# Membrane-enriched proteome of undifferentiated rat L6 myoblasts (rows 1–221 of 6207)

L6 is a rat skeletal muscle myoblast line that fuses into multinucleated myotubes when serum is lowered. Here, undifferentiated myoblasts were lysed in sodium carbonate, and the insoluble material pelleted by ultracentrifugation was analysed. This yields a fraction enriched in integral membrane proteins but also containing other insoluble structures.

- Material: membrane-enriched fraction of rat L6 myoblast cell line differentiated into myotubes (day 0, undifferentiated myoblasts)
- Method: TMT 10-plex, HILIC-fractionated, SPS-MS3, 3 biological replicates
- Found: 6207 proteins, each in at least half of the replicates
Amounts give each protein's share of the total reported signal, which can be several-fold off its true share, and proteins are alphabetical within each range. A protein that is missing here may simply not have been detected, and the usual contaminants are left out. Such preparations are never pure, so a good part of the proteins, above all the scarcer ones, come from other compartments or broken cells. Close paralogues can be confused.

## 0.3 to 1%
- Actb (Isoform of P60711, Actin, cytoplasmic 1) [A0A0G2K3K2]
- Ahnak (Protein Ahnak) [A0A0G2JUA5]
- Atp1a1 (Sodium/potassium-transporting ATPase subunit alpha-1) [P06685]
- Canx (Calnexin) [P35565]
- Col12a1 (Isoform of P70560, Collagen alpha-1(XII) chain) [A0A0G2KAJ7]
- Col1a1 (Collagen alpha-1(I) chain) [P02454]
- Dync1h1 (Isoform of P38650, Cytoplasmic dynein 1 heavy chain 1) [M0R9X8]
- Epb41l2 (Protein Epb41l2) [D3ZM69]
- Flna (Filamin alpha) [C0JPT7]
- Fn1 (Isoform of P04937, Fibronectin) [A0A096P6L8]
- Glg1 (Isoform of Q62638, Golgi apparatus protein 1) [G3V8G5]
- Hist1h2bo (Histone H2B) [A0A0G2JXI9]
- Igf2r (Insulin-like growth factor 2 receptor, isoform CRA_b) [G3V824]
- Lrp1 (Prolow-density lipoprotein receptor-related protein 1) [G3V928]
- Mrc2 (Isoform of Q4TU93, C-type mannose receptor 2) [F1LMA7]
- Myh9 (Isoform of Q62812, Myosin, heavy polypeptide 9, non-muscle) [G3V6P7]
- Myof (Isoform of A0A0G2K695, Protein Myof) [D4ACN7]
- Ncam1 (Isoform of P13596, Neural cell adhesion molecule 1) [A0A0G2K0M8]
- NEWGENE_621351 (Isoform of P02466, Collagen alpha-2(I) chain) [A0A0G2KAN1]
- Numa1 (Isoform of F7FF45, Protein Numa1) [F1LW91]
- Plec (Isoform of P30427, Plectin) [Q6S3A0]
- Vim (Vimentin) [P31000]

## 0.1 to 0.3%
- Aars1 (Alanine--tRNA ligase, cytoplasmic) [P50475]
- Acsl3 (Fatty acid CoA ligase Acsl3) [Q63151]
- Actn1 (Isoform of Q9Z1P2, Alpha-actinin-1) [Q6T487]
- Ahnak2 (Protein Ahnak2) [F1LUD3]
- Apool (Apolipoprotein O-like) [Q5U1W6]
- Atl3 (Isoform of Q0ZHH6, Atlastin-3) [A0A0G2JSS9]
- Atp13a1 (Cation-transporting ATPase) [G3V7I3]
- Atp2a2 (Sarcoplasmic/endoplasmic reticulum calcium ATPase 2) [P11507]
- Atp2b1 (Plasma membrane calcium-transporting ATPase 1) [P11505]
- Atp5a1 (Isoform of P15999, ATP synthase subunit alpha) [F1LP05]
- Bcap31 (B-cell receptor-associated protein 31) [Q6AY58]
- Cad (DNA fragmentation factor subunit beta) [D4A8A0]
- Calr (Calreticulin) [P18418]
- Cav1 (Caveolin-1) [P41350]
- Cdc42 (Cell division control protein 42 homolog) [Q8CFN2]
- Ckap4 (Cytoskeleton-associated protein 4 (Predicted)) [D3ZH41]
- Cltc (Isoform of P11442, Clathrin heavy chain) [F1M779]
- Col3a1 (Collagen alpha-1(III) chain) [P13941]
- Daam1 (Dishevelled associated activator of morphogenesis 1 (Predicted)) [D4ABM3]
- Ddx21 (Nucleolar RNA helicase 2) [Q3B8Q1]
- Eef1a1 (Elongation factor 1-alpha 1) [P62630]
- Eef2 (Elongation factor 2) [P05197]
- Eif3a (Eukaryotic translation initiation factor 3 subunit A) [Q1JU68]
- Far1 (Isoform of Q66H50, Fatty acyl-CoA reductase 1) [A0A096MJW2]
- Fasn (Fatty acid synthase) [P12785]
- Fbl (rRNA 2'-O-methyltransferase fibrillarin) [P22509]
- Flnc (Filamin-C) [D3ZHA0]
- Galnt2 (Polypeptide N-acetylgalactosaminyltransferase) [A0A0G2JU25]
- Gcn1l1 (Protein Gcn1l1) [F1LRI5]
- Golim4 (Isoform of Q5BJK8, Golgi integral membrane protein 4) [D3ZM57]
- Gpc1 (Isoform of P35053, Glypican-1) [Q6P7Q2]
- H2aj (Histone H2A.J) [A9UMV8]
- H4c2 (Histone H4) [P62804]
- Hist2h3c2 (Histone H3) [D3ZJ08]
- Hk1 (Hexokinase-1) [P05708]
- Hnrnpu (Protein Hnrnpu) [A0A0G2JZ52]
- Hsp90aa1 (Heat shock protein HSP 90-alpha) [P82995]
- Hsp90ab1 (Heat shock protein HSP 90-beta) [P34058]
- Hsp90b1 (Isoform of Q66HD0, Endoplasmin) [A0A0A0MY09]
- Hspa5 (Endoplasmic reticulum chaperone BiP) [P06761]
- Hspa8 (Heat shock cognate 71 kDa protein) [P63018]
- Hspa9 (Stress-70 protein, mitochondrial) [P48721]
- Hspg2 (Uncharacterized protein) [F1LTJ5]
- Ikbip (Inhibitor of nuclear factor kappa-B kinase-interacting protein) [Q5EAJ6]
- Immt (Isoform of Q3KR86, MICOS complex subunit Mic60) [A0A0G2JVH4]
- Itga6 (Integrin, alpha 6, isoform CRA_a) [G3V667]
- Itga7 (Integrin alpha-7) [Q63258]
- Itgav (Protein Itgav) [A0A0G2JVZ6]
- Itgb1 (Isoform of P49134, Integrin beta 1 (Fibronectin receptor beta)) [A0A0G2JSK5]
- Itpr1 (Inositol 1,4,5-trisphosphate-gated calcium channel ITPR1) [P29994]
- Itpr3 (Isoform of Q63269, Inositol 1,4,5-trisphosphate receptor type 3) [C7E1V1]
- Ktn1 (Protein Ktn1) [D4A4Z9]
- Lman1 (Isoform of Q62902, Protein ERGIC-53) [A0A0G2JXC1]
- Lman2 (Lman2 protein) [B0BNG3]
- Lmna (Isoform of P48679, Lamin A, isoform CRA_b) [G3V8L3]
- Lmnb1 (Isoform of P70615, Lamin-B1) [G3V7U4]
- LOC100362366 (Protein LOC100362366) [D3ZFA8]
- Lrrc59 (Leucine-rich repeat-containing protein 59) [Q5RJR8]
- Macf1 (Isoform of D3ZHV2, Microtubule-actin cross-linking factor 1) [A0A0G2K9T4]
- Man2a1 (Alpha-mannosidase 2) [P28494]
- Mfge8 (Lactadherin) [P70490]
- Mki67 (Protein Mki67) [D4A0Y6]
- Msn (Isoform of O35763, Moesin) [A0A096MK30]
- Mybbp1a (Myb-binding protein 1A) [O35821]
- Myh3 (Isoform of P12847, Myosin-3) [G3V6D8]
- Myo1c (Unconventional myosin-Ic) [Q63355]
- Nes (Isoform of P21263, Nestin, isoform CRA_b) [G3V8F8]
- Nnt (Nicotinamide nucleotide transhydrogenase) [Q5BJZ3]
- Nomo1 (Protein Nomo1) [D3ZSA9]
- P4hb (Protein disulfide-isomerase) [P04785]
- Pabpc1 (Polyadenylate-binding protein 1) [Q9EPH8]
- Pdia3 (Isoform of P11598, Protein disulfide-isomerase) [A0A0H2UHM5]
- Plxna1 (Protein Plxna1) [D3Z981]
- Plxnb2 (Plexin B2) [D3ZQ57]
- Por (NADPH--cytochrome P450 reductase) [P00388]
- Ptgfrn (Isoform of Q62786, Prostaglandin F2 receptor negative regulator) [F1M790]
- Ptk7 (Protein Ptk7) [D3ZHG3]
- Rab1a (Isoform of Q6NYB7, Protein Rab1a) [A0A0G2K235]
- Rab7a (Ras-related protein Rab-7a) [P09527]
- Rac1 (Ras-related C3 botulinum toxin substrate 1) [Q6RUV5]
- RGD1562953 (Protein LOC100361311) [D3ZPL5]
- RGD1565183 (Isoform of P17702, Protein LOC100362069) [D3ZJD3]
- Rhoa (Transforming protein RhoA) [P61589]
- Rpl10a (Large ribosomal subunit protein uL1) [P62907]
- Rpl13 (Large ribosomal subunit protein eL13) [P41123]
- Rpl3 (Large ribosomal subunit protein uL3) [P21531]
- Rpl4 (Isoform of P50878, 60S ribosomal protein L4) [Q6P3V9]
- Rpl5 (Large ribosomal subunit protein uL18) [P09895]
- Rpl6-ps1 (60S ribosomal protein L6) [F1LQS3]
- Rpl8 (Large ribosomal subunit protein uL2) [P62919]
- Rpn1 (Isoform of P07153, Dolichyl-diphosphooligosaccharide--protein glycosyltransferase subunit 1) [Q6P7A7]
- Rpn2 (Dolichyl-diphosphooligosaccharide--protein glycosyltransferase subunit 2) [P25235]
- Rps2 (Small ribosomal subunit protein uS5) [P27952]
- Rps27a (Ubiquitin-ribosomal protein eS31 fusion protein) [P62982]
- Rps6 (Small ribosomal subunit protein eS6) [P62755]
- Rrbp1 (Protein Rrbp1) [F1M853]
- Sec63 (Protein Sec63) [A0A0G2JUJ9]
- Serbp1 (SERPINE1 mRNA-binding protein 1) [Q6AXS5]
- Serpinh1 (Isoform of P29457, Serine (Or cysteine) proteinase inhibitor, clade H, member 1, isoform CRA_b) [Q5RJR9]
- Slc12a2 (Protein Slc12a2) [E9PTX9]
- Slc25a3 (Isoform of P16036, Phosphate carrier protein, mitochondrial) [Q6IRH6]
- Slc38a10 (Solute carrier family 38 member 10) [E9PT23]
- Slc3a2 (Isoform of Q794F9, 4F2 cell-surface antigen heavy chain) [A0A0H2UHQ0]
- Srpr (Protein Srpr) [Q3KRC3]
- Stt3a (Isoform of Q91ZN7, Protein Stt3a) [A0A0G2JWH5]
- Sun1 (Protein Sun1) [A0A0G2K016]
- Sun2 (Protein Sun2) [D3ZTT7]
- Tenm3 (Protein Tenm3) [F1LV44]
- Thbs1 (Isoform of A0A0G2JV24, Protein Thbs1) [M0R979]
- Tln1 (Protein Tln1) [G3V852]
- Tm9sf3 (Protein Tm9sf3) [D3ZUD8]
- Tmpo (Lamina-associated polypeptide 2, isoform beta) [Q62733]
- Tubb2a (Tubulin beta-2A chain) [P85108]
- Utrn (Utrophin) [G3V7L1]
- Vapa (Vesicle-associated membrane protein-associated protein A) [Q9Z270]
- Vcl (Isoform of P85972, Vinculin) [A0A0G2K8V2]
- Vcp (Transitional endoplasmic reticulum ATPase) [P46462]
- Vdac1 (Non-selective voltage-gated ion channel VDAC1) [Q9Z2L0]

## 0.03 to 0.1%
- Acta1 (Actin, alpha skeletal muscle) [P68136]
- Actn4 (Isoform of Q9QXQ0, Alpha-actinin-4) [A0A0G2K5U9]
- Adam12 (Protein Adam12) [F1M9Z9]
- Alcam (CD166 antigen) [O35112]
- Aldh3a1 (Aldehyde dehydrogenase, dimeric NADP-preferring) [P11883]
- Atp5pb (ATP synthase peripheral stalk subunit b, mitochondrial) [P19511]
- Atp7a (Copper-transporting ATPase 1) [P70705]
- Bcap29 (B-cell receptor-associated protein 29) [Q5XIU4]
- Calu (Isoform of O35783, Calumenin) [G3V6S3]
- Ccdc47 (PAT complex subunit CCDC47) [Q5U2X6]
- Cct3 (T-complex protein 1 subunit gamma) [Q6P502]
- Cct8 (Chaperonin subunit 8 (Theta) (Predicted), isoform CRA_a) [D4ACB8]
- Cd109 (Protein Cd109) [D4A447]
- Cd200 (OX-2 membrane glycoprotein) [P04218]
- Cd44 (Isoform of P26051, CD44 antigen) [F1LSA1]
- Cdh11 (Protein Cdh11) [F1MAH6]
- Cnot1 (Protein Cnot1) [G3V7M0]
- Col5a2 (Protein Col5a2) [F1LQ00]
- Copa (Coatomer subunit alpha) [G3V6T1]
- Ctnna1 (Catenin (Cadherin associated protein), alpha 1) [Q5U302]
- Dag1 (Protein Dag1) [F1M8K0]
- Dpysl3 (Dihydropyrimidinase-related protein 3) [Q62952]
- Eif4g1 (Isoform of D3ZU13, Protein Eif4g1) [D4AD15]
- Emc1 (Protein Emc1) [D4A994]
- Emd (Isoform of Q63190, Emd protein) [Q6PCU4]
- Eprs (Protein Eprs) [A0A0G2JZI2]
- Esyt1 (Extended synaptotagmin-1) [Q9Z1X1]
- Esyt2 (Protein Esyt2) [D3ZJ32]
- Etfdh (Isoform of Q6UPE1, Electron transfer flavoprotein-ubiquinone oxidoreductase, mitochondrial) [Q66HF3]
- Farp1 (FERM, ARHGEF and pleckstrin domain-containing protein 1) [F1LYQ8]
- Flnb (Protein Flnb) [A0A0G2JXT8]
- Hnrnpk (Isoform of P61980, Hnrpk protein) [Q5D059]
- Ipo5 (Protein Ipo5) [D4A781]
- Iqgap1 (IQ motif containing GTPase activating protein 1 (Predicted), isoform CRA_b) [G3V7Q7]
- Itga5 (Integrin alpha 5 (Mapped)) [A0A0G2K1E2]
- Kif5b (Kinesin-1 heavy chain) [Q2PQA9]
- Kpnb1 (Isoform of P52296, Importin subunit beta-1) [F2Z3Q8]
- Lamp1 (Lysosome-associated membrane glycoprotein 1) [P14562]
- Ldlr (Isoform of P35952, Low density lipoprotein receptor, isoform CRA_a) [G3V7A5]
- LOC100363782 (Protein LOC102555167) [G3V6H0]
- LOC100365839 (40S ribosomal protein S3a) [M0R6L4]
- LOC684681 (Protein LOC684681) [A0A0G2K654]
- Lrp4 (Low-density lipoprotein receptor-related protein 4) [Q9QYP1]
- Mtdh (Protein LYRIC) [Q9Z1W6]
- Myh10 (Isoform of Q9JLT0, Myosin, heavy polypeptide 10, non-muscle, isoform CRA_b) [G3V9Y1]
- Nbas (Protein Nbas) [F1M0U5]
- Ncl (Isoform of P13383, Nucleolin) [Q5U328]
- Ndufb10 (Protein Ndufb10) [D4A0T0]
- Nrp2 (Neuropilin-2) [O35276]
- Pcyox1 (Prenylcysteine oxidase 1) [Q99ML5]
- Piezo1 (Isoform of Q0KL00, Piezo-type mechanosensitive ion channel component) [A0A0G2JWS3]
- Pkm (Pyruvate kinase PKM) [P11980]
- Rab11a (Ras-related protein Rab-11A) [P62494]
- Rab14 (Isoform of P61107, RAB14, member RAS oncogene family) [B0BMW0]
- Rab2a (Isoform of P05712, Ras-related protein Rab-2A) [F1LP82]
- Rap1a (Ras-related protein Rap-1A) [P62836]
- Rbmxrtl (RNA-binding motif protein, X chromosome retrogene-like) [P84586]
- Rpl15 (Large ribosomal subunit protein eL15) [P61314]
- Rpl18 (Isoform of P12001, 60S ribosomal protein L18) [A0A0H2UHS7]
- Rpl7 (Isoform of P05426, 60S ribosomal protein L7) [B0K031]
- Rps4x (Isoform of P62703, 40S ribosomal protein S4) [A0A0H2UHX3]
- Rps8 (Isoform of P62243, 40S ribosomal protein S8) [B2RYR8]
- Rtn4 (Isoform of Q9JK11, Reticulon) [F1LQN3]
- Sacm1l (Phosphatidylinositol-3-phosphatase SAC1) [Q9ES21]
- Sec22b (Vesicle-trafficking protein SEC22b) [Q4KM74]
- Sec62 (Translocation protein SEC62) [Q7TP42]
- Sept9 (Isoform of Q9QZR6, Septin-9) [F1LN75]
- Slc25a5 (ADP/ATP translocase 2) [Q09073]
- Snd1 (Staphylococcal nuclease domain-containing protein 1) [Q66X93]
- Sptan1 (Isoform of P16086, Spectrin alpha chain, non-erythrocytic 1) [Q6IRK8]
- Sptbn1 (Protein Sptbn1) [A0A0G2K8W9]
- Tm9sf4 (Isoform of Q4KLL4, Transmembrane 9 superfamily member 4) [A0A0G2KA25]
- Tmed10 (Transmembrane emp24 domain-containing protein 10) [Q63584]
- Tmem214 (Transmembrane protein 214) [A1L1L2]
- Tmem43 (Transmembrane protein 43) [Q5XIP9]
- Tmx1 (Protein Tmx1) [Q52KJ9]
- Tuba1c (Tubulin alpha-1C chain) [Q6AYZ1]
- Ubr4 (Isoform of Q2TL32, E3 ubiquitin-protein ligase UBR4) [F1LQI5]
- Vdac2 (Non-selective voltage-gated ion channel VDAC2) [P81155]
- Vdac3 (Isoform of Q9R1Z0, Voltage-dependent anion-selective channel protein 3) [A0A0G2JSR0]
- Ybx1 (Isoform of P62961, Uncharacterized protein) [Q3ZAV2]

Large cell-surface receptors and adhesion proteins lead the list, including the IGF2 receptor, LRP1, integrin beta-1, the sodium pump and NCAM1, together with extracellular matrix proteins such as fibronectin and collagens I, III and XII. ER residents (calnexin, ribophorin, BiP) and nuclear proteins such as histones, lamin B1 and NuMA also rank high, showing that the pellet carries chromatin and other insoluble material. Very large proteins such as AHNAK, plectin and dynein heavy chain may rank higher here than their molar share would suggest.